CTHT_0003590, Eukaryotic translation initiation factor 3 subunit D in Chaetomium thermophilum

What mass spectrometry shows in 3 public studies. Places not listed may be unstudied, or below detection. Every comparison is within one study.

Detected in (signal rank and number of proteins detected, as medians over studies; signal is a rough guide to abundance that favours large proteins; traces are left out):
• cultured cells	no. 550 of 5000 (1 study)
• mycelium	no. 690 of 3700 (1 study)

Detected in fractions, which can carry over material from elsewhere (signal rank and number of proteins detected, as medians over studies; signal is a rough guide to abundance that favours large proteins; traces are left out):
• cultured cells, high-molecular-weight SEC fractions	no. 250 of 3000 (1 study)